Exocyst complex component 3-like protein 2 (EXOC3L2), Homo sapiens [Q2M3D2]

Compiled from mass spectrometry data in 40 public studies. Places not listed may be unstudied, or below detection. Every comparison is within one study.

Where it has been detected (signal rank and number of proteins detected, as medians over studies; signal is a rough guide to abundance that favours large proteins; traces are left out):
glomeruli; rank 760 of 1900 (3 studies, 530 to 860)
glomerulus; rank 810 of 1800 (4 studies, 500 to 1100)
kidney cortex; rank 1800 of 6200 (1 study)
liver sinusoidal endothelial cells; rank 2000 of 6800 (1 study)
platelets; rank 1400 of 3600 (2 studies, 880 to 2000)
kidney tubules; rank 1800 of 5000 (1 study)
kidney; rank 2000 of 3900 (3 studies, 1400 to 2800)
jejunal mucosa; rank 2600 of 6400 (1 study)
pheochromocytoma cells; rank 2100 of 3600 (1 study)
iPSC-derived endothelial cells; rank 3000 of 6700 (1 study)
paraganglioma; rank 2300 of 3500 (1 study)
blood platelets; rank 2400 of 3700 (2 studies, 2100 to 2700)
MCF7 cells; rank 3900 of 8300 (1 study)
pancreatic islets; rank 3700 of 6900 (1 study)
kidney tubulointerstitium; rank 4000 of 6800 (1 study)
adrenal gland; rank 4100 of 6900 (2 studies, 3800 to 4300)
peripheral blood mononuclear cells; rank 3900 of 6500 (2 studies)
K562 cells; rank 4400 of 7900 (4 studies, 2600 to 4800)
exocrine pancreas parenchyma; rank 3900 of 5900 (1 study)
PC-3 cells; rank 4400 of 7500 (1 study)
lentoid bodies; rank 5300 of 8700 (1 study)

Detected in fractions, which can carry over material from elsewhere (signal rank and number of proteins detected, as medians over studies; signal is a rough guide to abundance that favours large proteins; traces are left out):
K562 cells, mitochondria; rank 590 of 3100 (1 study)

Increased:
iPSC-derived endothelial cells (day 21) vs undifferentiated iPSCs, in human iPSC-derived endothelial cells vs human induced pluripotent stem cells: quantified only in iEC (n=3)
PMA vs untreated, in SNORD127-inactivated cells, in human K562 cells with SNORD127 gene inactivated: 5.8× (n=3)
PMA vs untreated, in SNORD98-inactivated cells, in human K562 cells with SNORD98 gene inactivated: 3.8× (n=4)
PMA vs untreated, in SNORD91A-inactivated cells, in human K562 cells with SNORD91A gene inactivated: 1.6× (n=4)
reconditioning with whole blood vs decellularized, in tissue-engineered human veins: 1.9× (n=15)

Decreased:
TM9SF2 knockdown vs non-targeting shRNA control, in human H460 lung cancer cells: 1.7× (n=3)
ATP6V1E1 knockdown vs non-targeting control, in lysosomes isolated by Lyso-IP from human K562 CRISPRi cells (total lysosomal extract): 1.4× (n=3)

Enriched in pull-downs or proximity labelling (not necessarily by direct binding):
AS25 monobody pull-down vs HA4 Y87A control monobody pull-down, in streptavidin pull-downs with biotinylated monobodies from human K562 cell lysate: 3.6× (n=3)

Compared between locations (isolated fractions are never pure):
islets vs exocrine tissue, non-pregnant, in Homo sapiens: 2.2× higher (n=6)